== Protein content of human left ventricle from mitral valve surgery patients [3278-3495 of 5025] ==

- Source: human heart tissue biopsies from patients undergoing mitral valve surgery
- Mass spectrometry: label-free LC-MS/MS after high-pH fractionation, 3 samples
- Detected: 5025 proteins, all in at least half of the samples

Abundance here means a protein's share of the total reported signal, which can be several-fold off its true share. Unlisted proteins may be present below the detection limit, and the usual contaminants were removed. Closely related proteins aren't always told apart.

- Splicing factor 3B subunit 5 (SF3B5)	6 ppm
- Probable arginine--tRNA ligase, mitochondrial (RARS2)	6 ppm
- Golgin subfamily A member 2 (GOLGA2)	5.9 ppm
- Guanine nucleotide-binding protein-like 1 (GNL1)	5.9 ppm
- RING finger and CHY zinc finger domain-containing protein 1 (RCHY1)	5.9 ppm
- Protein argonaute-1 (AGO1)	5.9 ppm
- PDZ and LIM domain protein 2 (PDLIM2)	5.9 ppm
- Macrophage-capping protein (CAPG)	5.9 ppm
- Dedicator of cytokinesis protein 4 (DOCK4)	5.9 ppm, found in 2 of 3
- Folate receptor beta (FOLR2)	5.9 ppm
- Phosphoserine phosphatase (PSPH)	5.9 ppm
- Proline dehydrogenase 1, mitochondrial (PRODH)	5.9 ppm
- Platelet basic protein (PPBP)	5.9 ppm
- Adenylosuccinate synthetase isozyme 2 (ADSS2)	5.9 ppm
- Peptidyl-prolyl cis-trans isomerase FKBP7 (FKBP7)	5.9 ppm
- BAG family molecular chaperone regulator 5 (BAG5)	5.9 ppm
- Guanine nucleotide-binding protein subunit beta-5 (GNB5)	5.9 ppm
- von Willebrand factor A domain-containing protein 1 (VWA1)	5.9 ppm
- DnaJ homolog subfamily B member 1 (DNAJB1)	5.9 ppm
- Jupiter microtubule associated homolog 2 (JPT2)	5.8 ppm
- Metastasis-associated protein MTA2 (MTA2)	5.8 ppm
- Protein phosphatase 1 regulatory subunit 3G (PPP1R3G)	5.8 ppm
- Voltage-dependent calcium channel subunit alpha-2/delta-2 (CACNA2D2)	5.8 ppm, found in 2 of 3
- Retinoblastoma-binding protein 5 (RBBP5)	5.8 ppm
- Adenylyltransferase and sulfurtransferase MOCS3 (MOCS3)	5.8 ppm
- Zinc finger RNA-binding protein (ZFR)	5.8 ppm
- Transcription elongation regulator 1 (TCERG1)	5.8 ppm
- Tyrosine-protein kinase BAZ1B (BAZ1B)	5.8 ppm, found in 2 of 3
- U1 small nuclear ribonucleoprotein C (SNRPC)	5.8 ppm
- cathelicidin antimicrobial peptide (CAMP)	5.8 ppm
- Smoothelin-like protein 2 (SMTNL2)	5.8 ppm
- FMR1-interacting protein NUFIP2 (NUFIP2)	5.8 ppm
- Small ubiquitin-related modifier 1 (SUMO1)	5.8 ppm
- Dynactin subunit 6 (DCTN6)	5.8 ppm
- Aldo-keto reductase family 1 member D1 (AKR1D1)	5.8 ppm, found in 2 of 3
- Ceramide synthase 6 (CERS6)	5.8 ppm
- Fibroleukin (FGL2)	5.7 ppm
- MAGUK p55 subfamily member 7 (MPP7)	5.7 ppm
- Small membrane A-kinase anchor protein (C2orf88)	5.7 ppm
- Angiopoietin-related protein 2 (ANGPTL2)	5.7 ppm
- Patatin-like phospholipase domain-containing protein 4 (PNPLA4)	5.7 ppm
- Mitochondrial import inner membrane translocase subunit Tim22 (TIMM22)	5.7 ppm
- solute carrier family 12 (potassium/chloride transporter), member 4 (SLC12A4)	5.7 ppm
- Histone H1.3 (H1-3)	5.7 ppm
- Procollagen-lysine,2-oxoglutarate 5-dioxygenase 1 (PLOD1)	5.7 ppm
- Tumor protein p63-regulated gene 1-like protein (TPRG1L)	5.7 ppm
- Amino acid transporter heavy chain SLC3A2 (SLC3A2)	5.7 ppm
- Cyclin-dependent kinase 11A (CDK11A/CDK11B)	5.7 ppm
- Trans-3-hydroxy-L-proline dehydratase (L3HYPDH)	5.7 ppm
- Serine/threonine-protein kinase DCLK1 (DCLK1)	5.7 ppm
- Beta-1-syntrophin (SNTB1)	5.7 ppm
- Transmembrane protein 11, mitochondrial (TMEM11)	5.7 ppm
- Zinc finger CCCH domain-containing protein 15 (ZC3H15)	5.7 ppm
- Transmembrane protein 14C (TMEM14C)	5.7 ppm
- Glycolipid transfer protein (GLTP)	5.7 ppm
- Vacuolar protein sorting-associated protein 37C (VPS37C)	5.7 ppm
- Small ribosomal subunit protein mS37 (CHCHD1)	5.6 ppm
- Dynactin subunit 5 (DCTN5)	5.6 ppm
- Torsin-1A-interacting protein 2 (TOR1AIP2)	5.6 ppm
- Neugrin (NGRN)	5.6 ppm, found in 2 of 3
- Striatin-interacting protein 2 (STRIP2)	5.6 ppm
- DnaJ homolog subfamily C member 13 (DNAJC13)	5.6 ppm
- Endothelin-converting enzyme 1 (ECE1)	5.6 ppm
- Ubiquitin carboxyl-terminal hydrolase 13 (USP13)	5.6 ppm
- EKC/KEOPS complex subunit TPRKB (TPRKB)	5.6 ppm
- Eukaryotic translation initiation factor 4E-binding protein 2 (EIF4EBP2)	5.6 ppm
- Nicastrin (NCSTN)	5.6 ppm
- stromal interaction molecule 1 (STIM1)	5.6 ppm
- Ubiquitin-conjugating enzyme E2 R2 (UBE2R2)	5.6 ppm
- RalBP1-associated Eps domain-containing protein 1 (REPS1)	5.6 ppm
- Protein zer-1 homolog (ZER1)	5.6 ppm
- Serine/arginine-rich splicing factor 10 (SRSF10)	5.6 ppm
- Dual specificity tyrosine-phosphorylation-regulated kinase 1A (DYRK1A)	5.5 ppm, found in 2 of 3
- InaD-like protein (PATJ)	5.5 ppm
- Pleckstrin homology domain-containing family O member 2 (PLEKHO2)	5.5 ppm
- Leiomodin-3 (LMOD3)	5.5 ppm
- Pleckstrin homology domain-containing family A member 2 (PLEKHA2)	5.5 ppm
- Splicing factor 45 (RBM17)	5.5 ppm, found in 2 of 3
- Ferredoxin-2, mitochondrial (FDX2)	5.5 ppm
- Chromobox protein homolog 1 (CBX1)	5.5 ppm
- Transmembrane protein 201 (TMEM201)	5.5 ppm
- Rab proteins geranylgeranyltransferase component A 1 (CHM)	5.5 ppm, found in 2 of 3
- Acyl-CoA-binding domain-containing protein 5 (ACBD5)	5.5 ppm
- Deoxyribose-phosphate aldolase (DERA)	5.5 ppm
- Glutamine amidotransferase-like class 1 domain-containing protein 1 (GATD1)	5.5 ppm
- Soluble scavenger receptor cysteine-rich domain-containing protein SSC5D (SSC5D)	5.5 ppm
- Protein Hook homolog 2 (HOOK2)	5.5 ppm
- Cytochrome c oxidase assembly factor 7 (COA7)	5.5 ppm
- COMM domain-containing protein 10 (COMMD10)	5.5 ppm
- Ankyrin repeat and SAM domain-containing protein 1A (ANKS1A)	5.5 ppm
- Interferon regulatory factor 2-binding protein 1 (IRF2BP1)	5.5 ppm
- Phosphofurin acidic cluster sorting protein 2 (PACS2)	5.5 ppm, found in 2 of 3
- Syntaxin-18 (STX18)	5.5 ppm
- Diphosphomevalonate decarboxylase (MVD)	5.5 ppm
- macrophage stimulating 1 (hepatocyte growth factor-like) (MST1)	5.5 ppm
- Thy-1 membrane glycoprotein (THY1)	5.5 ppm
- Protein phosphatase 1 regulatory subunit 21 (PPP1R21)	5.5 ppm
- Protein IMPACT (IMPACT)	5.5 ppm
- Uncharacterized protein C1orf198 (C1orf198)	5.5 ppm
- ATP-dependent RNA helicase DDX42 (DDX42)	5.5 ppm
- Uridine-cytidine kinase-like 1 (UCKL1)	5.4 ppm
- 5'-3' exoribonuclease 1 (XRN1)	5.4 ppm
- Ubiquitin conjugation factor E4 B (UBE4B)	5.4 ppm
- Tetratricopeptide repeat protein 7B (TTC7B)	5.4 ppm
- Ras-related protein Rap-2b (RAP2B)	5.4 ppm
- Transmembrane protein 70, mitochondrial (TMEM70)	5.4 ppm
- Protein CREG1 (CREG1)	5.4 ppm, found in 2 of 3
- Serine/threonine-protein kinase PRP4 homolog (PRP4K)	5.4 ppm
- Rho GTPase-activating protein 10 (ARHGAP10)	5.4 ppm
- Small ribosomal subunit protein uS12m (MRPS12)	5.4 ppm
- Core histone macro-H2A.2 (MACROH2A2)	5.4 ppm
- WD repeat domain phosphoinositide-interacting protein 3 (WDR45B)	5.4 ppm
- Serine hydroxymethyltransferase, cytosolic (SHMT1)	5.4 ppm
- BRISC complex subunit Abraxas 2 (ABRAXAS2)	5.4 ppm
- Vacuolar protein sorting-associated protein 26C (VPS26C)	5.4 ppm
- Geranylgeranyl transferase type-2 subunit beta (RABGGTB)	5.4 ppm
- Ubiquilin-4 (UBQLN4)	5.4 ppm
- Polyadenylate-binding protein-interacting protein 1 (PAIP1)	5.4 ppm
- trafficking protein particle complex 3 (TRAPPC3)	5.4 ppm
- polymerase (RNA) II (DNA directed) polypeptide A, 220kDa (POLR2A)	5.4 ppm
- 3-ketodihydrosphingosine reductase (KDSR)	5.4 ppm
- Ubiquitin-conjugating enzyme E2 H (UBE2H)	5.4 ppm
- Reticulon-2 (RTN2)	5.4 ppm
- WD repeat domain 26 (WDR26)	5.3 ppm
- Cyclin-dependent kinase 5 (CDK5)	5.3 ppm
- Trafficking protein particle complex subunit 11 (TRAPPC11)	5.3 ppm
- RNA-binding protein 25 (RBM25)	5.3 ppm
- Geranylgeranyl transferase type-1 subunit beta (PGGT1B)	5.3 ppm
- RNA binding protein fox-1 homolog 1 (RBFOX1/RBFOX3)	5.3 ppm
- Rho guanine nucleotide exchange factor 10-like protein (ARHGEF10L)	5.3 ppm
- Cell division cycle protein 23 homolog (CDC23)	5.3 ppm
- Patatin-like phospholipase domain-containing protein 6 (PNPLA6)	5.3 ppm
- Putative ribosome-binding factor A, mitochondrial (RBFA)	5.3 ppm, found in 2 of 3
- Tether containing UBX domain for GLUT4 (ASPSCR1)	5.3 ppm
- Peptide chain release factor 1-like, mitochondrial (MTRF1L)	5.3 ppm
- Two pore channel protein 1 (TPCN1)	5.3 ppm
- Sestrin-1 (SESN1)	5.3 ppm
- RNA-binding protein 39 (RBM39)	5.3 ppm
- Histone deacetylase 2 (HDAC2)	5.3 ppm
- Methylosome subunit pICln (CLNS1A)	5.3 ppm
- Actin-binding LIM protein 3 (ABLIM3)	5.3 ppm
- NEDD8 ultimate buster 1 (NUB1)	5.2 ppm
- 5'-3' exonuclease PLD3 (PLD3)	5.2 ppm
- Deubiquitinating protein VCPIP1 (VCPIP1)	5.2 ppm
- Vacuolar protein sorting-associated protein 53 homolog (VPS53)	5.2 ppm
- RING finger protein 214 (RNF214)	5.2 ppm
- Solute carrier family 2, facilitated glucose transporter member 1 (SLC2A1)	5.2 ppm
- Protein TASOR (TASOR)	5.2 ppm
- U4/U6 small nuclear ribonucleoprotein Prp4 (PRPF4)	5.2 ppm
- Beta-glucuronidase (GUSB)	5.2 ppm
- TSC22 domain family protein 4 (TSC22D4)	5.2 ppm
- transmembrane 9 superfamily member 1 (AL136295.1)	5.2 ppm
- Neutrophil gelatinase-associated lipocalin (LCN2)	5.2 ppm
- RNA-binding protein with multiple splicing 2 (RBPMS2)	5.2 ppm
- Dolichol-phosphate mannosyltransferase subunit 1 (DPM1)	5.2 ppm
- Sulfiredoxin-1 (SRXN1)	5.2 ppm
- Intercellular adhesion molecule 2 (ICAM2)	5.2 ppm
- Serine/threonine-protein phosphatase 6 regulatory subunit 2 (PPP6R2)	5.2 ppm
- Echinoderm microtubule-associated protein-like 4 (EML4)	5.2 ppm
- Rap1 GTPase-GDP dissociation stimulator 1 (RAP1GDS1)	5.2 ppm
- Neural cell adhesion molecule L1-like protein (CHL1)	5.1 ppm
- Guanine nucleotide-binding protein G(I)/G(S)/G(O) subunit gamma-2 (GNG2)	5.1 ppm
- Acyl-coenzyme A thioesterase MBLAC2 (MBLAC2)	5.1 ppm
- Heterogeneous nuclear ribonucleoprotein L-like (HNRNPLL)	5.1 ppm
- U4/U6 small nuclear ribonucleoprotein Prp31 (PRPF31)	5.1 ppm
- V-type proton ATPase subunit d 1 (ATP6V0D1)	5.1 ppm
- Protein Dr1 (DR1)	5.1 ppm
- Rho guanine nucleotide exchange factor 6 (ARHGEF6)	5.1 ppm
- rRNA methyltransferase 3, mitochondrial (MRM3)	5.1 ppm
- AP-1 complex subunit gamma-1 (AP1G1)	5.1 ppm
- Coiled-coil domain-containing protein 25 (CCDC25)	5.1 ppm
- Nuclear pore glycoprotein p62 (NUP62)	5.1 ppm
- Syncoilin (SYNC)	5.1 ppm
- E3 ubiquitin-protein ligase TRIM47 (TRIM47)	5.1 ppm
- Transforming growth factor-beta receptor-associated protein 1 (TGFBRAP1)	5.1 ppm, found in 2 of 3
- Endoplasmic reticulum-Golgi intermediate compartment protein 3 (ERGIC3)	5.1 ppm
- Small nuclear ribonucleoprotein E (SNRPE)	5.1 ppm
- Zinc finger CCCH domain-containing protein 14 (ZC3H14)	5.1 ppm
- Tripartite motif-containing protein 3 (TRIM3)	5.1 ppm
- Succinate dehydrogenase assembly factor 3, mitochondrial (SDHAF3)	5.1 ppm
- Ubiquitin carboxyl-terminal hydrolase 8 (USP8)	5.1 ppm
- NADPH oxidase 2 (CYBB)	5 ppm
- Dedicator of cytokinesis protein 9 (DOCK9)	5 ppm
- TBC1 domain family member 17 (TBC1D17)	5 ppm
- Conserved oligomeric Golgi complex subunit 3 (COG3)	5 ppm
- Lysocardiolipin acyltransferase 1 (LCLAT1)	5 ppm
- DENN domain-containing protein 4C (DENND4C)	5 ppm
- Ras-related protein Rab-9A (RAB9A)	5 ppm
- E3 ubiquitin-protein ligase MARCHF5 (MARCHF5)	5 ppm
- Myotubularin (MTM1)	5 ppm
- PDZ domain-containing protein 2 (PDZD2)	5 ppm, found in 2 of 3
- Leucine-rich repeat-containing protein 14B (LRRC14B)	5 ppm
- Riboflavin kinase (RFK)	5 ppm
- 1-phosphatidylinositol 4,5-bisphosphate phosphodiesterase delta-3 (PLCD3)	5 ppm
- U5 small nuclear ribonucleoprotein 40 kDa protein (SNRNP40)	5 ppm
- Esterase OVCA2 (OVCA2)	5 ppm
- LETM1 domain-containing protein 1 (LETMD1)	5 ppm
- Interferon-induced protein with tetratricopeptide repeats 3 (IFIT3)	5 ppm
- required for meiotic nuclear division 1 homolog (S. cerevisiae) (RMND1)	5 ppm, found in 2 of 3
- Nucleoporin p54 (NUP54)	5 ppm
- Peptide-N(4)-(N-acetyl-beta-glucosaminyl)asparagine amidase (NGLY1)	5 ppm
- Cell adhesion molecule 1 (CADM1)	5 ppm
- Zinc finger protein 330 (ZNF330)	5 ppm
- Cyclin-dependent kinase 4 (CDK4)	5 ppm
- Filamin A-interacting protein 1-like (FILIP1L)	5 ppm
- Dipeptidyl peptidase 1 (CTSC)	5 ppm, found in 2 of 3
- Nuclear receptor-interacting protein 2 (NRIP2)	5 ppm
- Nucleolar protein 56 (NOP56)	4.9 ppm
- NBAS subunit of NRZ tethering complex (NBAS)	4.9 ppm
- Vacuolar protein sorting-associated protein 51 homolog (VPS51)	4.9 ppm
- Geranylgeranyl pyrophosphate synthase (GGPS1)	4.9 ppm
- U2 small nuclear ribonucleoprotein B'' (SNRPB2)	4.9 ppm
- Dihydropyrimidinase-related protein 1 (CRMP1)	4.9 ppm
- Putative pre-mRNA-splicing factor ATP-dependent RNA helicase DHX32 (DHX32)	4.9 ppm
- H/ACA ribonucleoprotein complex subunit DKC1 (DKC1)	4.9 ppm
- ADP-ribosylation factor 4 (ARF4)	4.9 ppm
- Coiled-coil domain-containing protein 69 (CCDC69)	4.9 ppm
- Metalloproteinase inhibitor 3 (TIMP3)	4.9 ppm